== FGG, Fibrinogen gamma chain in Sus scrofa [A0A5G2QUU1] ==

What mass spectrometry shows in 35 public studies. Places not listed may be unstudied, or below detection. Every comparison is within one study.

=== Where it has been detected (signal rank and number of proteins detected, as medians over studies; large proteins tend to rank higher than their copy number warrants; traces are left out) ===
- blood plasma: rank 12 of 1000 (1 study)
- lung upper lobe: rank 29 of 2900 (1 study)
- lung lower lobe: rank 57 of 3200 (1 study)
- breast: rank 75 of 2200 (1 study)
- endometrium: rank 130 of 5100 (1 study)
- small intestine submucosa: rank 79 of 1300 (1 study)
- cerebrospinal fluid: rank 60 of 740 (1 study)
- pituitary gland: rank 180 of 6400 (1 study)
- left ventricle: rank 180 of 5000 (1 study)
- right atrium: rank 190 of 5200 (1 study)
- right ventricle: rank 220 of 5000 (1 study)
- left atrium: rank 240 of 5200 (1 study)
- vocal fold: rank 150 of 1600 (1 study)
- lung: rank 250 of 4200 (2 studies, 190 to 300)
- lung: rank 210 of 2800 (2 studies, 50 to 370)
- liver: rank 290 of 3700 (2 studies, 210 to 370)
- cecum: rank 470 of 3500 (1 study)
- heart left ventricle: rank 410 of 2400 (2 studies, 240 to 580)
- blood serum: rank 170 of 320 (1 study)
- artery: rank 480 of 2100 (1 study)
- fermented sausage (Sus scrofa with Lactococcus lactis): rank 480 of 1900 (1 study)
- kidney: rank 670 of 3300 (1 study)
- skeletal muscle: rank 510 of 1900 (2 studies, 420 to 600)
- pancreas: rank 950 of 6500 (2 studies, 570 to 1300)
- heart: rank 480 of 1400 (1 study)
- jejunum (Sus scrofa domesticus with Porcine epidemic diarrhea virus): rank 460 of 1300 (1 study)
- heart: rank 740 of 2400 (1 study)
- jejunum: rank 590 of 1300 (1 study)
- glomerulus: rank 620 of 1400 (1 study)
- oocytes: rank 700 of 1700 (1 study)
- longissimus dorsi muscle: rank 1200 of 5100 (1 study)
- jejunum: rank 1300 of 3500 (1 study)
- stomach pylorus: rank 1300 of 3000 (1 study)
- ileum: rank 1600 of 3300 (1 study)
- proximal colon: rank 1700 of 3500 (1 study)
- duodenum: rank 1800 of 3500 (1 study)
- caudate nucleus: rank 3300 of 5100 (1 study)

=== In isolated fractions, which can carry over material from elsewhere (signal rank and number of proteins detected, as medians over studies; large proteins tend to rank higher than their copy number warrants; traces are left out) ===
- blood plasma, depleted of abundant proteins: rank 4 of 620 (2 studies, 2 to 5)
- heart, extracellular matrix: rank 5 of 530 (1 study)
- small intestine, decellularized extracellular matrix: rank 17 of 320 (1 study)
- breast, decellularized extracellular matrix: rank 48 of 1300 (1 study)
- small intestine, extracellular matrix: rank 57 of 700 (1 study)
- stomach, decellularized extracellular matrix: rank 64 of 310 (1 study)
- seminal plasma, extracellular vesicles: rank 160 of 1200 (1 study)
- artery, decellularized extracellular matrix: rank 240 of 2400 (1 study)
- stomach, extracellular matrix: rank 160 of 560 (1 study)
- liver, microsomes: rank 510 of 1800 (1 study)

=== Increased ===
- 6 months vs 0 months old, large-body Lijiang pigs [longissimus dorsi muscle of large-body Lijiang pigs]: 3.9-fold (n=3)
- 6 months vs 0 months old, small-body Lijiang pigs [longissimus dorsi muscle of small-body Lijiang pigs]: 2.6-fold (n=3)